Title: Proteins in enriched large extracellular vesicles from non-demented human prefrontal cortex after papain dissociation (1 to 312 of 624)

Frozen prefrontal cortex from non-demented donors was pooled and digested with papain, a broad-specificity protease, to release vesicles from the brain interstitial space. Size-exclusion chromatography and ultracentrifugation then isolated a fraction enriched in vesicles larger than 150 nm.

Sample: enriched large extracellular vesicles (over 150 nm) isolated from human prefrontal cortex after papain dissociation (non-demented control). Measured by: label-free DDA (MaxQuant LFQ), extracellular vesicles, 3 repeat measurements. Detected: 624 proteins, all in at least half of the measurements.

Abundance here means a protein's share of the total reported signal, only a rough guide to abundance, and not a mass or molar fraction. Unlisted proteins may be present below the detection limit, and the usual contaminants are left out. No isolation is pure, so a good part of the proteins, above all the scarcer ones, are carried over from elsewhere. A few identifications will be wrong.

BASP1 (Brain acid soluble protein 1) [P80723]: 3.8%; DPYSL2 (Dihydropyrimidinase-related protein 2) [Q16555]: 3.3%; ATP1A3 (Sodium/potassium-transporting ATPase subunit alpha-3) [P13637]: 2.6%; PKM (Pyruvate kinase PKM) [P14618]: 2.4%; TUBA1B (Tubulin alpha-1B chain) [P68363]: 2.4%; GNAO1 (Guanine nucleotide-binding protein G(o) subunit alpha) [P09471]: 2.3%; SPTBN1 (Spectrin beta chain, non-erythrocytic 1) [Q01082]: 2.3%; ALDOC (Fructose-bisphosphate aldolase C) [P09972]: 1.8%; ENO2 (Gamma-enolase) [P09104]: 1.7%; SPTAN1 (Spectrin alpha chain, non-erythrocytic 1) [Q13813]: 1.7%; ANXA6 (Annexin A6) [P08133]: 1.6%; ALDOA (Fructose-bisphosphate aldolase A) [P04075]: 1.6%; HSPA8 (Heat shock cognate 71 kDa protein) [P11142]: 1.5%; ACTB (Actin, cytoplasmic 1) [P60709]: 1.5%; THY1 (Thy-1 membrane glycoprotein) [P04216]: 1.5%; GAPDH (Glyceraldehyde-3-phosphate dehydrogenase) [P04406]: 1.5%; ENO1 (Alpha-enolase) [P06733]: 1.1%; TUBB2A/TUBB2B (Tubulin beta-2A chain) [Q13885]: 1.1%; GDI1 (Rab GDP dissociation inhibitor alpha) [P31150]: 1%; TPI1 (Triosephosphate isomerase) [P60174]: 0.92%; HSP90AA1 (Heat shock protein HSP 90-alpha) [P07900]: 0.88%; GOT1 (Aspartate aminotransferase, cytoplasmic) [P17174]: 0.85%; PGK1 (Phosphoglycerate kinase 1) [P00558]: 0.83%; MDH1 (Malate dehydrogenase, cytoplasmic) [P40925]: 0.81%; FTH1 (Ferritin heavy chain) [P02794]: 0.8%.
GNB1 (Guanine nucleotide-binding protein G(I)/G(S)/G(T) subunit beta-1) [P62873]: 0.8%; YWHAE (14-3-3 protein epsilon) [P62258]: 0.8%; PEBP1 (Phosphatidylethanolamine-binding protein 1) [P30086]: 0.8%; GFAP (Glial fibrillary acidic protein) [P14136]: 0.73%; LDHB (L-lactate dehydrogenase B chain) [P07195]: 0.73%; ATP1A2 (Sodium/potassium-transporting ATPase subunit alpha-2) [P50993]: 0.72%; PRDX1 (Peroxiredoxin-1) [Q06830]: 0.71%; SLC1A2 (Excitatory amino acid transporter 2) [P43004]: 0.67%; UCHL1 (Ubiquitin carboxyl-terminal hydrolase isozyme L1) [P09936]: 0.66%; STXBP1 (Syntaxin-binding protein 1) [P61764]: 0.64%; CLTC (Clathrin heavy chain 1) [Q00610]: 0.63%; ATP1A1 (Sodium/potassium-transporting ATPase subunit alpha-1) [P05023]: 0.62%; DPYSL3 (Dihydropyrimidinase-related protein 3) [Q14195]: 0.61%; GPI (Glucose-6-phosphate isomerase) [P06744]: 0.59%; ATP1B1 (Sodium/potassium-transporting ATPase subunit beta-1) [P05026]: 0.58%; CNP (2',3'-cyclic-nucleotide 3'-phosphodiesterase) [P09543]: 0.55%; CKB (Creatine kinase B-type) [P12277]: 0.54%; GPM6A (Neuronal membrane glycoprotein M6-a) [P51674]: 0.53%; CALM3/CALM2/CALM1 (Calmodulin-3) [P0DP25]: 0.5%; YWHAZ (14-3-3 protein zeta/delta) [P63104]: 0.46%; TUBB4B (Tubulin beta-4B chain) [P68371]: 0.45%; SYN1 (Synapsin-1) [P17600]: 0.42%; CD59 (CD59 glycoprotein) [P13987]: 0.42%; ANXA5 (Annexin A5) [P08758]: 0.41%; PLP1 (Myelin proteolipid protein) [P60201]: 0.41%.
PRDX2 (Peroxiredoxin-2) [P32119]: 0.39%; NDRG2 (Protein NDRG2) [Q9UN36]: 0.38%; GLUL (Glutamine synthetase) [P15104]: 0.38%; SLC1A3 (Excitatory amino acid transporter 1) [P43003]: 0.35%; PRDX6 (Peroxiredoxin-6) [P30041]: 0.34%; VCP (Transitional endoplasmic reticulum ATPase) [P55072]: 0.34%; NCAM1 (Neural cell adhesion molecule 1) [P13591]: 0.32%; HSPA1B/HSPA1A (Heat shock 70 kDa protein 1B) [P0DMV9]: 0.31%; NPEPPS (Puromycin-sensitive aminopeptidase) [P55786]: 0.3%; LDHA (L-lactate dehydrogenase A chain) [P00338]: 0.3%; GNAI2 (Guanine nucleotide-binding protein G(i) subunit alpha-2) [P04899]: 0.3%; QDPR (Dihydropteridine reductase) [P09417]: 0.29%; NME2/NME1 (Nucleoside diphosphate kinase B) [P22392]: 0.29%; SYT1 (Synaptotagmin-1) [P21579]: 0.29%; FTL (Ferritin light chain) [P02792]: 0.29%; PGAM1 (Phosphoglycerate mutase 1) [P18669]: 0.28%; CNTN1 (Contactin-1) [Q12860]: 0.27%; TF (Serotransferrin) [P02787]: 0.24%; ATP2B1 (Plasma membrane calcium-transporting ATPase 1) [P20020]: 0.24%; GNB2 (Guanine nucleotide-binding protein G(I)/G(S)/G(T) subunit beta-2) [P62879]: 0.24%; MDH2 (Malate dehydrogenase, mitochondrial) [P40926]: 0.23%; GSTP1 (Glutathione S-transferase P) [P09211]: 0.23%; MAP1B (Microtubule-associated protein 1B) [P46821]: 0.23%; ACO2 (Aconitate hydratase, mitochondrial) [Q99798]: 0.23%; SEPTIN7 (Septin-7) [Q16181]: 0.22%.
PSAT1 (Phosphoserine aminotransferase) [Q9Y617]: 0.22%; IGHG1 (Immunoglobulin heavy constant gamma 1) [P01857]: 0.22%; CBR1 (Carbonyl reductase [NADPH] 1) [P16152]: 0.22%; UBA1 (Ubiquitin-like modifier-activating enzyme 1) [P22314]: 0.22%; GAP43 (Neuromodulin) [P17677]: 0.21%; VSNL1 (Visinin-like protein 1) [P62760]: 0.2%; S100B (Protein S100-B) [P04271]: 0.2%; ANXA2/ANXA2P2 (Annexin A2) [P07355]: 0.2%; PYGB (Glycogen phosphorylase, brain form) [P11216]: 0.19%; GLUD1/GLUD2 (Glutamate dehydrogenase 1, mitochondrial) [P00367]: 0.19%; CA2 (Carbonic anhydrase 2) [P00918]: 0.19%; ALDH7A1 (Alpha-aminoadipic semialdehyde dehydrogenase) [P49419]: 0.18%; ALDH2 (Aldehyde dehydrogenase, mitochondrial) [P05091]: 0.18%; ATP6V1A (V-type proton ATPase catalytic subunit A) [P38606]: 0.18%; ATP6V1B2 (V-type proton ATPase subunit B, brain isoform) [P21281]: 0.17%; AP2B1 (AP-2 complex subunit beta) [P63010]: 0.17%; PPIA (Peptidyl-prolyl cis-trans isomerase A) [P62937]: 0.16%; PPP3CA (Protein phosphatase 3 catalytic subunit alpha) [Q08209]: 0.16%; TKT (Transketolase) [P29401]: 0.16%; CFL1 (Cofilin-1) [P23528]: 0.15%; PACSIN1 (Protein kinase C and casein kinase substrate in neurons protein 1) [Q9BY11]: 0.15%; AQP4 (Aquaporin-4) [P55087]: 0.15%; FSCN1 (Fascin) [Q16658]: 0.15%; PRRT2 (Proline-rich transmembrane protein 2) [Q7Z6L0]: 0.15%; SYN2 (Synapsin-2) [Q92777]: 0.15%.
GSN (Gelsolin) [P06396]: 0.14%; SEPTIN11 (Septin-11) [Q9NVA2]: 0.14%; PLCB1 (1-phosphatidylinositol 4,5-bisphosphate phosphodiesterase beta-1) [Q9NQ66]: 0.14%; GDA (Guanine deaminase) [Q9Y2T3]: 0.14%; SNAP25 (Synaptosomal-associated protein 25) [P60880]: 0.13%; SLC3A2 (Amino acid transporter heavy chain SLC3A2) [P08195]: 0.13%; RAC1/RAC3/RAC2 (Ras-related C3 botulinum toxin substrate 1) [P63000]: 0.13%; NEFM (Neurofilament medium polypeptide) [P07197]: 0.13%; CRMP1 (Dihydropyrimidinase-related protein 1) [Q14194]: 0.13%; STX1B (Syntaxin-1B) [P61266]: 0.13%; CNDP2 (Cytosolic non-specific dipeptidase) [Q96KP4]: 0.13%; EEF1A1P5/EEF1A1 (Putative elongation factor 1-alpha-like 3) [Q5VTE0]: 0.12%; FBXO2 (F-box only protein 2) [Q9UK22]: 0.12%; HPRT1 (Hypoxanthine-guanine phosphoribosyltransferase) [P00492]: 0.12%; ARF1/ARF3 (ADP-ribosylation factor 1) [P84077]: 0.12%; GDI2 (Rab GDP dissociation inhibitor beta) [P50395]: 0.12%; YWHAQ (14-3-3 protein theta) [P27348]: 0.12%; SYP (Synaptophysin) [P08247]: 0.12%; HSP90AB1 (Heat shock protein HSP 90-beta) [P08238]: 0.12%; YWHAB (14-3-3 protein beta/alpha) [P31946]: 0.12%; SRI (Sorcin) [P30626]: 0.11%; AMPH (Amphiphysin) [P49418]: 0.11%; ATP6V0D1 (V-type proton ATPase subunit d 1) [P61421]: 0.11%; TALDO1 (Transaldolase) [P37837]: 0.11%; HBD (Hemoglobin subunit delta) [P02042]: 0.11%.
TNR (Tenascin-R) [Q92752]: 0.11%; ARHGDIA (Rho GDP-dissociation inhibitor 1) [P52565]: 0.11%; HSPA4 (Heat shock 70 kDa protein 4) [P34932]: 0.11%; CAND1 (Cullin-associated NEDD8-dissociated protein 1) [Q86VP6]: 0.11%; DDAH1 (N(G),N(G)-dimethylarginine dimethylaminohydrolase 1) [O94760]: 0.11%; ALDH9A1 (4-trimethylaminobutyraldehyde dehydrogenase) [P49189]: 0.11%; RAB3A (Ras-related protein Rab-3A) [P20336]: 0.11%; ATP1B2 (Sodium/potassium-transporting ATPase subunit beta-2) [P14415]: 0.11%; BCAN (Brevican core protein) [Q96GW7]: 0.11%; SELENBP1 (Methanethiol oxidase) [Q13228]: 0.1%; MBP (Myelin basic protein) [P02686]: 0.1%; SOD1 (Superoxide dismutase [Cu-Zn]) [P00441]: 0.1%; S100A1 (Protein S100-A1) [P23297]: 0.1%; ENPP6 (Glycerophosphocholine cholinephosphodiesterase ENPP6) [Q6UWR7]: 0.098%; NPTN (Neuroplastin) [Q9Y639]: 0.097%; YWHAG (14-3-3 protein gamma) [P61981]: 0.097%; YWHAH (14-3-3 protein eta) [Q04917]: 0.097%; SCRN1 (Secernin-1) [Q12765]: 0.094%; RAB6A/RAB6B (Ras-related protein Rab-6A) [P20340]: 0.093%; NAPB (Beta-soluble NSF attachment protein) [Q9H115]: 0.093%; AHCYL1 (S-adenosylhomocysteine hydrolase-like protein 1) [O43865]: 0.091%; TUBB4A (Tubulin beta-4A chain) [P04350]: 0.091%; ATP2B2 (Plasma membrane calcium-transporting ATPase 2) [Q01814]: 0.09%; ANK2 (Ankyrin-2) [Q01484]: 0.09%; CAP1 (Adenylyl cyclase-associated protein 1) [Q01518]: 0.088%.
ATP5F1B (ATP synthase F(1) complex subunit beta, mitochondrial) [P06576]: 0.087%; SEPTIN2 (Septin-2) [Q15019]: 0.087%; TPM3 (Tropomyosin alpha-3 chain) [P06753]: 0.087%; PTPRZ1 (Receptor-type tyrosine-protein phosphatase zeta) [P23471]: 0.087%; NCDN (Neurochondrin) [Q9UBB6]: 0.086%; GNAS (Guanine nucleotide-binding protein G(s) subunit alpha isoforms XLas) [Q5JWF2]: 0.085%; PLEC (Plectin) [Q15149]: 0.083%; ACOT7 (Cytosolic acyl coenzyme A thioester hydrolase) [O00154]: 0.081%; NSF (Vesicle-fusing ATPase) [P46459]: 0.079%; CAMK2A (Calcium/calmodulin-dependent protein kinase type II subunit alpha) [Q9UQM7]: 0.079%; AP2A1 (AP-2 complex subunit alpha-1) [O95782]: 0.078%; SNAP91 (Clathrin coat assembly protein AP180) [O60641]: 0.078%; NAPA (Alpha-soluble NSF attachment protein) [P54920]: 0.078%; NFASC (Neurofascin) [O94856]: 0.077%; SKP1 (S-phase kinase-associated protein 1) [P63208]: 0.076%; GSTO1 (Glutathione S-transferase omega-1) [P78417]: 0.076%; ADD1 (Alpha-adducin) [P35611]: 0.076%; GNG2 (Guanine nucleotide-binding protein G(I)/G(S)/G(O) subunit gamma-2) [P59768]: 0.075%; PGD (6-phosphogluconate dehydrogenase, decarboxylating) [P52209]: 0.075%; PGM1 (Phosphoglucomutase-1) [P36871]: 0.075%; CTSD (Cathepsin D) [P07339]: 0.074%; AHCY (Adenosylhomocysteinase) [P23526]: 0.072%; ST13P4/ST13/ST13P5 (Putative protein FAM10A4) [Q8IZP2]: 0.072%; CA1 (Carbonic anhydrase 1) [P00915]: 0.072%; TUBB3 (Tubulin beta-3 chain) [Q13509]: 0.072%.
PPP2R1A (Serine/threonine-protein phosphatase 2A 65 kDa regulatory subunit A alpha isoform) [P30153]: 0.071%; TUBA1A/TUBA3D/TUBA3C/… (Tubulin alpha-1A chain) [Q71U36]: 0.071%; UGP2 (UTP--glucose-1-phosphate uridylyltransferase) [Q16851]: 0.069%; RAN (GTP-binding nuclear protein Ran) [P62826]: 0.068%; MIF (Macrophage migration inhibitory factor) [P14174]: 0.068%; ESD (S-formylglutathione hydrolase) [P10768]: 0.067%; GSTM2 (Glutathione S-transferase Mu 2) [P28161]: 0.067%; DNM1L (Dynamin-1-like protein) [O00429]: 0.067%; CD47 (Leukocyte surface antigen CD47) [Q08722]: 0.066%; TAGLN3 (Transgelin-3) [Q9UI15]: 0.066%; ANXA1 (Annexin A1) [P04083]: 0.066%; BIN1 (Myc box-dependent-interacting protein 1) [O00499]: 0.066%; SYNJ1 (Synaptojanin-1) [O43426]: 0.065%; MAPT (Microtubule-associated protein tau) [P10636]: 0.065%; HK1 (Hexokinase-1) [P19367]: 0.064%; SIRPA/SIRPB1 (Tyrosine-protein phosphatase non-receptor type substrate 1) [P78324]: 0.064%; TUBA4A (Tubulin alpha-4A chain) [P68366]: 0.063%; CADM3 (Cell adhesion molecule 3) [Q8N126]: 0.063%; GOT2 (Aspartate aminotransferase, mitochondrial) [P00505]: 0.063%; ACTN2 (Alpha-actinin-2) [P35609]: 0.062%; RAP1B/RAP1BL (Ras-related protein Rap-1b) [P61224]: 0.062%; IGKC (Immunoglobulin kappa constant) [P01834]: 0.062%; TPM1 (Tropomyosin alpha-1 chain) [P09493]: 0.061%; RTN3 (Reticulon-3) [O95197]: 0.059%; CD81 (CD81 antigen) [P60033]: 0.059%.
GSTM3 (Glutathione S-transferase Mu 3) [P21266]: 0.059%; CRYM (Ketimine reductase mu-crystallin) [Q14894]: 0.058%; CD9 (CD9 antigen) [P21926]: 0.058%; MAPK1 (Mitogen-activated protein kinase 1) [P28482]: 0.057%; GPM6B (Neuronal membrane glycoprotein M6-b) [Q13491]: 0.056%; PPP3R1 (Calcineurin subunit B type 1) [P63098]: 0.056%; EPB41L3 (Band 4.1-like protein 3) [Q9Y2J2]: 0.055%; PHGDH (D-3-phosphoglycerate dehydrogenase) [O43175]: 0.055%; EEF1G (Elongation factor 1-gamma) [P26641]: 0.055%; ALDH1L1 (Cytosolic 10-formyltetrahydrofolate dehydrogenase) [O75891]: 0.054%; SLC4A4 (Electrogenic sodium bicarbonate cotransporter 1) [Q9Y6R1]: 0.054%; DNAJC5 (DnaJ homolog subfamily C member 5) [Q9H3Z4]: 0.052%; TUBB (Tubulin beta chain) [P07437]: 0.052%; RAB7A (Ras-related protein Rab-7a) [P51149]: 0.052%; NCAM2 (Neural cell adhesion molecule 2) [O15394]: 0.051%; OPCML (Opioid-binding protein/cell adhesion molecule) [Q14982]: 0.051%; MARCKS (Myristoylated alanine-rich C-kinase substrate) [P29966]: 0.051%; HSPH1 (Heat shock protein 105 kDa) [Q92598]: 0.051%; IMPA1 (Inositol monophosphatase 1) [P29218]: 0.051%; SH3GL2 (Endophilin-A1) [Q99962]: 0.051%; DPP6 (A-type potassium channel modulatory protein DPP6) [P42658]: 0.05%; IGSF8 (Immunoglobulin superfamily member 8) [Q969P0]: 0.05%; LANCL1 (Glutathione S-transferase LANCL1) [O43813]: 0.049%; CYRIB (CYFIP-related Rac1 interactor B) [Q9NUQ9]: 0.049%; ALDH6A1 (Methylmalonate-semialdehyde/malonate-semialdehyde dehydrogenase [acylating], mitochondrial) [Q02252]: 0.048%.
ATP6V1C1 (V-type proton ATPase subunit C 1) [P21283]: 0.048%; PARK7 (Parkinson disease protein 7) [Q99497]: 0.048%; OTUB1 (Ubiquitin thioesterase OTUB1) [Q96FW1]: 0.048%; GNG7 (Guanine nucleotide-binding protein G(I)/G(S)/G(O) subunit gamma-7) [O60262]: 0.047%; MSN (Moesin) [P26038]: 0.047%; GNAI1 (Guanine nucleotide-binding protein G(i) subunit alpha-1) [P63096]: 0.047%; RIDA (2-iminobutanoate/2-iminopropanoate deaminase) [P52758]: 0.047%; AKR1A1 (Aldo-keto reductase family 1 member A1) [P14550]: 0.047%; ATP6V0A1 (V-type proton ATPase 116 kDa subunit a 1) [Q93050]: 0.046%; RAB2A (Ras-related protein Rab-2A) [P61019]: 0.045%; GNAQ (Guanine nucleotide-binding protein G(q) subunit alpha) [P50148]: 0.045%; ALDH1A1 (Aldehyde dehydrogenase 1A1) [P00352]: 0.044%; PEA15 (Astrocytic phosphoprotein PEA-15) [Q15121]: 0.043%; ATP6V1E1 (V-type proton ATPase subunit E 1) [P36543]: 0.043%; PSAP (Prosaposin) [P07602]: 0.042%; A2M (Alpha-2-macroglobulin) [P01023]: 0.042%; DPYSL5 (Dihydropyrimidinase-related protein 5) [Q9BPU6]: 0.042%; CACNA2D1 (Voltage-dependent calcium channel subunit alpha-2/delta-1) [P54289]: 0.042%; CA4 (Carbonic anhydrase 4) [P22748]: 0.042%; CALR (Calreticulin) [P27797]: 0.042%; STX1A (Syntaxin-1A) [Q16623]: 0.042%; RHOA/RHOC (Transforming protein RhoA) [P61586]: 0.041%; PSMA7 (Proteasome subunit alpha type-7) [O14818]: 0.041%; GRHPR (Glyoxylate reductase/hydroxypyruvate reductase) [Q9UBQ7]: 0.041%; SLC4A1 (Band 3 anion transport protein) [P02730]: 0.041%.
CNTNAP1 (Contactin-associated protein 1) [P78357]: 0.04%; CNRIP1 (CB1 cannabinoid receptor-interacting protein 1) [Q96F85]: 0.04%; SLC1A4 (Neutral amino acid transporter A) [P43007]: 0.04%; SEPTIN5 (Septin-5) [Q99719]: 0.04%; CAPZB (F-actin-capping protein subunit beta) [P47756]: 0.039%; CAT (Catalase) [P04040]: 0.039%; RAB11B/RAB11A (Ras-related protein Rab-11B) [Q15907]: 0.039%; S100A9 (Protein S100-A9) [P06702]: 0.039%; SOD2 (Superoxide dismutase [Mn], mitochondrial) [P04179]: 0.039%; S100A8 (Protein S100-A8) [P05109]: 0.038%; MAP1A (Microtubule-associated protein 1A) [P78559]: 0.038%; APEH (Acylamino-acid-releasing enzyme) [P13798]: 0.038%; RAB14 (Ras-related protein Rab-14) [P61106]: 0.038%; HSPA9 (Stress-70 protein, mitochondrial) [P38646]: 0.037%; RAB1A/RAB1B/RAB1C (Ras-related protein Rab-1A) [P62820]: 0.037%; HSPA5 (Endoplasmic reticulum chaperone BiP) [P11021]: 0.037%; BSG (Basigin) [P35613]: 0.036%; CDC42 (Cell division control protein 42 homolog) [P60953]: 0.035%; CPNE6 (Copine-6) [O95741]: 0.035%; ANXA4 (Annexin A4) [P09525]: 0.035%; HEPACAM (Hepatic and glial cell adhesion molecule) [Q14CZ8]: 0.035%; ACTR3 (Actin-related protein 3) [P61158]: 0.034%; UBE2V2/UBE2V1 (Ubiquitin-conjugating enzyme E2 variant 2) [Q15819]: 0.034%; ATP2B4 (Plasma membrane calcium-transporting ATPase 4) [P23634]: 0.034%; HSPD1 (60 kDa heat shock protein, mitochondrial) [P10809]: 0.034%.
EIF4A2 (Eukaryotic initiation factor 4A-II) [Q14240]: 0.034%; PFKM (ATP-dependent 6-phosphofructokinase, muscle type) [P08237]: 0.034%; PRDX5 (Peroxiredoxin-5, mitochondrial) [P30044]: 0.033%; RTN4 (Reticulon-4) [Q9NQC3]: 0.033%; IGHG2 (Immunoglobulin heavy constant gamma 2) [P01859]: 0.033%; RNH1 (Ribonuclease inhibitor) [P13489]: 0.033%; CAPZA2 (F-actin-capping protein subunit alpha-2) [P47755]: 0.033%; SEPTIN8 (Septin-8) [Q92599]: 0.033%; CKMT1A (Creatine kinase U-type, mitochondrial) [P12532]: 0.032%; AP2A2 (AP-2 complex subunit alpha-2) [O94973]: 0.032%; VAMP2 (Vesicle-associated membrane protein 2) [P63027]: 0.032%; GNG3 (Guanine nucleotide-binding protein G(I)/G(S)/G(O) subunit gamma-3) [P63215]: 0.031%; LGALS1 (Galectin-1) [P09382]: 0.031%; ENOPH1 (Enolase-phosphatase E1) [Q9UHY7]: 0.03%; PCMT1 (Protein-L-isoaspartate(D-aspartate) O-methyltransferase) [P22061]: 0.03%; DNM1 (Dynamin-1) [Q05193]: 0.03%; PFN1 (Profilin-1) [P07737]: 0.03%; RALA (Ras-related protein Ral-A) [P11233]: 0.029%; UBE2N (Ubiquitin-conjugating enzyme E2 N) [P61088]: 0.029%; ANXA11 (Annexin A11) [P50995]: 0.029%; ANXA7 (Annexin A7) [P20073]: 0.029%; PFN2 (Profilin-2) [P35080]: 0.029%; AKR1B1 (Aldo-keto reductase family 1 member B1) [P15121]: 0.028%; ALAD (Delta-aminolevulinic acid dehydratase) [P13716]: 0.028%; GNG12 (Guanine nucleotide-binding protein G(I)/G(S)/G(O) subunit gamma-12) [Q9UBI6]: 0.028%.
H4C1 (Histone H4) [P62805]: 0.028%; TPPP (Tubulin polymerization-promoting protein) [O94811]: 0.028%; PAK1 (Serine/threonine-protein kinase PAK 1) [Q13153]: 0.028%; DYNC1H1 (Cytoplasmic dynein 1 heavy chain 1) [Q14204]: 0.028%; SERPINA1 (Alpha-1-antitrypsin) [P01009]: 0.028%; HPCAL1 (Hippocalcin-like protein 1) [P37235]: 0.028%; SLC44A2 (Choline transporter-like protein 2) [Q8IWA5]: 0.027%; PDXP (Chronophin) [Q96GD0]: 0.027%; VPS35 (Vacuolar protein sorting-associated protein 35) [Q96QK1]: 0.027%; ATP6V1H (V-type proton ATPase subunit H) [Q9UI12]: 0.027%; BLMH (Bleomycin hydrolase) [Q13867]: 0.027%; AKR7A2 (Aflatoxin B1 aldehyde reductase member 2) [O43488]: 0.027%.

The list is dominated by cytosolic glycolytic enzymes and cytoskeletal proteins, together with neuronal (BASP1, UCHL1, synapsin-1) and astrocytic (GFAP) markers. The three replicates are technical repeats of one pooled sample from four donors.